# KRT7, Keratin, type II cytoskeletal 7, Homo sapiens (entries 1 to 209 of 627)

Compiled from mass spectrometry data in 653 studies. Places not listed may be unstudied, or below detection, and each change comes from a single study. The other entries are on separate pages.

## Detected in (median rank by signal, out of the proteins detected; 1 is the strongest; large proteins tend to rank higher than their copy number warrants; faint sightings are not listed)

- H292 cells — rank 2 of 1700 (1 study)
- ABC-1 cells — rank 4 of 3300 (1 study)
- alveolar type 2 epithelial cells — rank 4 of 2600 (1 study)
- H441 cells — rank 7 of 7600 (3 studies, 5 to 8)
- HPAF-II cells — rank 6 of 3800 (2 studies, 4 to 8)
- luminal progenitor cells — rank 8 of 5800 (1 study)
- pancreatic ductal adenocarcinoma cells — rank 4 of 1400 (1 study)
- pancreatic tumor epithelium — rank 7 of 3200 (1 study)
- H226 cells — rank 7 of 3100 (1 study)
- RT-112 cells — rank 6 of 2600 (2 studies, 5 to 8)
- PSN1 cells — rank 14 of 8900 (1 study)
- CuFi-5 cells — rank 9 of 3700 (1 study)
- trophectoderm-like cells — rank 14 of 8600 (1 study)
- honeycomb cyst airway — rank 9 of 3500 (1 study)
- BT-474 cells — rank 13 of 5800 (4 studies, 8 to 87)
- RERF-LC-KJ cells — rank 10 of 3300 (1 study)
- SiHa cells (Homo sapiens with Human papillomavirus type 16) — rank 11 of 3900 (1 study)
- HPAC cells — rank 9 of 2400 (3 studies, 8 to 15)
- OVCAR-3 cells — rank 16 of 7300 (3 studies, 4 to 120)
- epithelium overlying fibroblastic foci — rank 10 of 2500 (1 study)
- SiHa cells — rank 8 of 1400 (1 study)
- SK-BR-3 cells — rank 16 of 5600 (3 studies, 11 to 21)
- RMG-1 cells — rank 11 of 2500 (1 study)
- Calu-3 cells (Homo sapiens with Severe acute respiratory syndrome coronavirus 2) — rank 17 of 5800 (2 studies, 8 to 26)
- A431 cells — rank 17 of 5200 (2 studies, 9 to 25)
- bronchial epithelial cells (Homo sapiens with Severe acute respiratory syndrome coronavirus 2) — rank 19 of 5400 (1 study)
- EBC-1 cells — rank 22 of 7100 (1 study)
- HSC-6 cells — rank 15 of 3200 (1 study)
- OE33 cells — rank 18 of 4600 (2 studies, 4 to 33)
- low-grade serous ovarian carcinoma cell lines — rank 21 of 5500 (1 study)
- T24 cells — rank 20 of 4400 (4 studies, 6 to 2100)
- VM-Cub-1 cells — rank 15 of 2400 (1 study)
- BT12 cells — rank 15 of 2400 (1 study)
- HaCaT cells — rank 14 of 2000 (8 studies, middle half 12 to 20)
- HBEC3-KT cells — rank 22 of 4600 (1 study)
- BxPC-3 cells — rank 12 of 1300 (2 studies, 5 to 19)
- endometrial organoids — rank 11 of 1100 (1 study)
- cervical squamous cell carcinoma cells — rank 28 of 6300 (1 study)
- intracellular in epithelial cells (Pseudomonas aeruginosa with Homo sapiens) — rank 23 of 4200 (1 study)
- BT-20 cells — rank 23 of 4000 (1 study)
- MDA-MB-468 cells — rank 30 of 6200 (4 studies, 20 to 38)
- bronchial epithelial cells (Homo sapiens with Severe acute respiratory syndrome-related coronavirus) — rank 29 of 5400 (1 study)
- DU145 cells — rank 32 of 6200 (2 studies, 24 to 39)
- SCC-25 cells — rank 23 of 3300 (1 study)
- intrahepatic cholangiocarcinoma cell lines — rank 21 of 2700 (1 study)
- MCF10A cells — rank 28 of 4500 (10 studies, middle half 16 to 77)
- nasal epithelium ALI culture (Homo sapiens with Severe acute respiratory syndrome coronavirus 2) — rank 28 of 4300 (1 study)
- HPDE cells — rank 22 of 2500 (1 study)
- H1975 cells — rank 24 of 3000 (1 study)
- nasal epithelium ALI culture — rank 29 of 4300 (1 study)
- metastatic pancreatic ductal adenocarcinoma tumor — rank 37 of 7000 (1 study)
- MKN45 cells — rank 22 of 2400 (1 study)
- keratinocytes — rank 29 of 4200 (4 studies, 11 to 110)
- A549 cells (Homo sapiens with Influenza A virus) — rank 40 of 7100 (4 studies, 21 to 83)
- CaOV3 cells — rank 34 of 5000 (1 study)
- PL45 cells — rank 24 of 2500 (1 study)
- Panc 10.05 cells — rank 36 of 5500 (1 study)
- A549 cells (Homo sapiens with Simian adenovirus Y25 with Severe acute respiratory syndrome coronavirus 2) — rank 39 of 6400 (1 study)
- A549 cells (Homo sapiens with Severe acute respiratory syndrome coronavirus 2) — rank 33 of 4500 (3 studies, 31 to 62)
- A549-hACE2 cells (Homo sapiens with Severe acute respiratory syndrome coronavirus 2) — rank 41 of 6700 (1 study)
- SNU-C5 cells (Homo sapiens with Escherichia coli) — rank 48 of 9100 (1 study)
- small airway — rank 26 of 2600 (1 study)
- HBLAK cells — rank 25 of 2400 (1 study)
- HGEK-16 gingival keratinocytes — rank 29 of 3100 (1 study)
- A549-hACE2 cells — rank 43 of 6700 (1 study)
- SNU-C5 cells — rank 48 of 8000 (1 study)
- ovarian carcinoma — rank 36 of 4400 (1 study)
- placental villi — rank 31 of 3200 (1 study)
- maternal-fetal contact region — rank 19 of 1200 (1 study)
- nasal mucosa — rank 27 of 2400 (2 studies, 21 to 33)
- Mast97 cells — rank 52 of 8700 (1 study)
- bronchial epithelial cells — rank 34 of 3700 (3 studies, 8 to 88)
- A549 cells (Homo sapiens with Influenza B virus) — rank 42 of 5300 (1 study)
- A549 cells — rank 46 of 6200 (28 studies, middle half 34 to 85)
- bile duct — rank 30 of 2800 (2 studies, 29 to 32)
- Capan-2 cells — rank 29 of 2400 (3 studies, 6 to 53)
- A1847 cells — rank 42 of 4400 (1 study)
- gastric cancer cell lines — rank 55 of 7500 (1 study)
- enteroids — rank 51 of 6300 (1 study)
- EA.hy926 cells — rank 58 of 7900 (2 studies, 40 to 75)
- lung airway cells — rank 25 of 1500 (1 study)
- CFPAC-1 cells — rank 30 of 2200 (2 studies, 28 to 33)
- metastatic tumor — rank 30 of 2100 (1 study)
- cultured breast cell line — rank 55 of 6900 (1 study)
- NCI-H1975 cells — rank 49 of 5500 (2 studies, 18 to 80)
- jejunal enteroids — rank 55 of 6700 (1 study)
- MFM223 and MDA-MB-231 cells — rank 57 of 6900 (1 study)
- breast cell lines — rank 35 of 2300 (1 study)
- thyroid gland — rank 46 of 4000 (3 studies, 38 to 60)
- air-liquid interface bronchial epithelial cultures (Homo sapiens with Rhinovirus C) — rank 32 of 1900 (1 study)
- lung adenocarcinoma cells — rank 55 of 5600 (3 studies, 4 to 150)
- HGEK-16 gingival keratinocytes (Homo sapiens with Aggregatibacter actinomycetemcomitans) — rank 43 of 3300 (1 study)
- ECRF24 cells — rank 43 of 3300 (1 study)
- placenta barrier model — rank 63 of 7000 (1 study)
- placenta — rank 30 of 1600 (3 studies, 20 to 150)
- lung tumor — rank 54 of 5100 (4 studies, 20 to 100)
- BPH1 cells — rank 30 of 1600 (1 study)
- HGEK-16 gingival keratinocytes (Homo sapiens with Aggregatibacter aphrophilus) — rank 44 of 3300 (1 study)
- alveoli — rank 30 of 1400 (1 study)
- PNT1A cells — rank 59 of 5300 (1 study)
- intestinal epithelial cell monolayers — rank 62 of 5500 (1 study)
- AGS cells — rank 60 of 5200 (2 studies, 53 to 68)
- brain microvascular endothelial cells — rank 59 of 4900 (5 studies, 24 to 1500)
- SW1990 cells — rank 71 of 7000 (1 study)
- SUM159PT cells — rank 64 of 5600 (6 studies, 37 to 410)
- intestinal organoid monolayers (Homo sapiens with microbial community) — rank 69 of 6300 (1 study)
- breast tumor — rank 50 of 3200 (7 studies, 14 to 64)
- placental villi (Homo sapiens with Zika virus) — rank 50 of 3200 (1 study)
- HGEK-16 gingival keratinocytes (Homo sapiens with Aggregatibacter aphrophilus with Aggregatibacter actinomycetemcomitans) — rank 51 of 3300 (1 study)
- HUVEC-CS cells — rank 70 of 5900 (1 study)
- myoblasts (Homo sapiens with Zika virus) — rank 53 of 3300 (1 study)
- urothelial tumoroids — rank 58 of 3800 (1 study)
- myoblasts — rank 55 of 3400 (1 study)
- A549 cells (Homo sapiens with Human adenovirus C serotype 5) — rank 71 of 5600 (1 study)
- BeWo b30 cells — rank 61 of 4000 (1 study)
- chorionic villi — rank 32 of 1100 (2 studies, 23 to 42)
- HMC3 cells — rank 86 of 8100 (2 studies, 60 to 110)
- trophoblast stem cells — rank 71 of 5200 (2 studies, 34 to 110)
- ovary — rank 47 of 2300 (1 study)
- urothelial tumor cells — rank 61 of 3700 (1 study)
- LM3 cells — rank 78 of 5300 (1 study)
- seminal vesicle — rank 47 of 1800 (1 study)
- SKOV3-IP1 cells — rank 89 of 6300 (1 study)
- A549-ACE2 cells (Homo sapiens with Severe acute respiratory syndrome coronavirus 2) — rank 88 of 5700 (3 studies, 45 to 210)
- hepatic stellate cells — rank 95 of 6400 (1 study)
- pancreatic β-like cell spheroids — rank 58 of 2400 (1 study)
- HCC1937 cells — rank 77 of 4100 (1 study)
- A549-ACE2 cells — rank 92 of 5700 (3 studies, 49 to 240)
- HCC38 cells — rank 38 of 960 (1 study)
- dermal microvascular endothelial cells — rank 100 of 6700 (2 studies, 85 to 120)
- embryo — rank 45 of 1200 (1 study)
- A549-ACE2 cells (Homo sapiens with Severe acute respiratory syndrome-related coronavirus) — rank 100 of 5700 (1 study)
- dermal lymphatic endothelial cells — rank 94 of 4600 (1 study)
- appendix — rank 63 of 2000 (1 study)
- MDA-MB-231 cells — rank 90 of 4000 (35 studies, middle half 62 to 170)
- endothelial colony forming cells — rank 130 of 8300 (1 study)
- NCI-H292 cells — rank 65 of 2000 (1 study)
- MKN cells — rank 71 of 2200 (1 study)
- olfactory mucosa — rank 88 of 3300 (1 study)
- valve interstitial cells — rank 130 of 7600 (1 study)
- pancreatic tumor — rank 79 of 2600 (3 studies, 47 to 110)
- lung — rank 81 of 2600 (9 studies, middle half 58 to 110)
- NCI-H1568 cells — rank 130 of 7200 (1 study)
- oral squamous cell carcinoma — rank 110 of 4600 (1 study)
- bladder cancer cell lines — rank 110 of 4900 (1 study)
- podocytes — rank 85 of 2700 (2 studies, 50 to 120)
- NIH:OVCAR-3 cells — rank 120 of 4900 (1 study)
- urinary bladder — rank 92 of 3100 (2 studies, 2 to 180)
- tumor — rank 130 of 6200 (1 study)
- NCI-H1650 cells — rank 100 of 3300 (1 study)
- OV81.2 cells — rank 150 of 7200 (1 study)
- QH cells — rank 110 of 3500 (1 study)
- medulla oblongata — rank 100 of 2900 (1 study)
- HPNE cells — rank 96 of 2600 (2 studies, 81 to 110)
- H4 neuroglioma cells — rank 110 of 3500 (1 study)
- coronary artery endothelial cells — rank 120 of 3900 (4 studies, 82 to 290)
- breast — rank 94 of 2300 (6 studies, 48 to 200)
- A431/CCKBR cells — rank 120 of 3500 (1 study)
- PC-3 cells — rank 150 of 5200 (9 studies, middle half 64 to 320)
- brown adipocytes — rank 120 of 3100 (1 study)
- sweat — rank 64 of 920 (2 studies, 61 to 67)
- MDA-MB-415 cells — rank 140 of 4000 (1 study)
- endometrium — rank 140 of 4000 (1 study)
- mesangial cells — rank 180 of 6800 (1 study)
- blood outgrowth endothelial cells — rank 200 of 8300 (1 study)
- exocrine pancreas parenchyma — rank 170 of 5900 (1 study)
- BEAS-2B cells — rank 110 of 2500 (3 studies, 4 to 270)
- HLE-B3 cells — rank 150 of 4600 (1 study)
- liver endothelial cells — rank 210 of 8400 (1 study)
- mammary gland — rank 72 of 950 (1 study)
- NUGC-4 cells — rank 110 of 2300 (1 study)
- ovarian tumor — rank 210 of 7300 (3 studies, 57 to 590)
- thyroid — rank 110 of 1900 (3 studies, 100 to 240)
- PEO1 cells — rank 200 of 6300 (1 study)
- anus — rank 130 of 2600 (1 study)
- liver microtissues — rank 97 of 1300 (1 study)
- lung fibroblasts on scaffold — rank 54 of 390 (1 study)
- PC-3 and PC-3M cells — rank 140 of 2600 (1 study)
- occipital cortex — rank 170 of 3800 (1 study)
- pancreatic cancer cell lines — rank 170 of 3500 (1 study)
- KM12 cells — rank 220 of 5500 (2 studies, 88 to 360)
- meibomian gland carcinoma cells — rank 190 of 3800 (1 study)
- MDA-MB-231-LM2 cells — rank 230 of 5600 (1 study)
- fibroblastic foci — rank 160 of 2700 (1 study)
- cancer cell lines — rank 260 of 6600 (1 study)
- brain endothelial cells — rank 300 of 8500 (1 study)
- aortic smooth muscle cells — rank 240 of 5300 (1 study)
- esophageal epithelium — rank 160 of 2500 (1 study)
- parietal cortex — rank 200 of 3700 (1 study)
- ocular surface — rank 130 of 1600 (1 study)
- OVSAHO cells — rank 240 of 5000 (1 study)
- pancreatic stroma — rank 260 of 5300 (1 study)
- bone marrow mesenchymal stromal cells — rank 250 of 4800 (2 studies, 160 to 340)
- cardiac endothelial cells — rank 330 of 8400 (1 study)
- HCA2 fibroblasts — rank 160 of 2000 (1 study)
- triple-negative breast cancer cells — rank 180 of 2300 (1 study)
- melanoma — rank 300 of 6100 (2 studies, 140 to 460)
- organotypic epidermis — rank 320 of 6700 (1 study)
- T47D cells — rank 270 of 4800 (7 studies, 100 to 440)
- endothelial cells — rank 270 of 4300 (1 study)
- aortic endothelial cells — rank 320 of 6100 (2 studies, 320 to 330)
- H1792 cells — rank 220 of 2900 (1 study)
- chorionic villus — rank 110 of 680 (1 study)
- prostate — rank 210 of 2500 (4 studies, 71 to 390)
- KM12SM cells — rank 350 of 6700 (1 study)
- temporal lobe — rank 260 of 3800 (1 study)
- limbal epithelial stem cells — rank 290 of 4100 (1 study)
- KCNR cells — rank 420 of 8700 (1 study)
- dermis — rank 180 of 1500 (2 studies, 130 to 240)